## CELE_Y105C5B.15, Purple acid phosphatase, Caenorhabditis elegans

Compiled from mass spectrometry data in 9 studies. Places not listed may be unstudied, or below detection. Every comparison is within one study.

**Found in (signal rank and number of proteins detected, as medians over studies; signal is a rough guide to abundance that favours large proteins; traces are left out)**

intestine | no. 1200 of 2100 (1 study)
whole organism | no. 2700 of 4300 (2 studies, 2400 to 3000)
whole body | no. 3000 of 5100 (3 studies, 2900 to 3000)

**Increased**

single whole adult Caenorhabditis elegans worms | adult day 5 vs adult day 1 | 2.9× (n=11)
whole adult C. elegans worms | day 5 vs day 1 of adulthood, wild type | 3× (n=4)
whole adult C. elegans worms | day 15 vs day 1 of adulthood, wild type | 1.8× (n=4)
1-day-old adult Caenorhabditis elegans sek-1 mutant worms | cisplatin (300 ug/ml, 6 h) vs untreated, in sek-1 mutants | 1.8× (n=4)

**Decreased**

whole adult Caenorhabditis elegans worms fed E. coli HT115 | tif-1A RNAi vs control RNAi at adult day 12 | 2.3× (n=5)
whole wild-type Caenorhabditis elegans worms grown on E. coli | metformin (100 mM) vs untreated, in wild-type worms | 1.7× (n=3)

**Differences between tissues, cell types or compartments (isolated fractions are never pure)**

Caenorhabditis elegans | gonad vs intestine, single-worm tissue | quantified only in intestine, 1 worm (n=6)
Caenorhabditis elegans | gonad vs intestine, tissue pooled from five worms | 120× lower (n=4)
Caenorhabditis elegans | gonad vs intestine | 12× lower (n=3)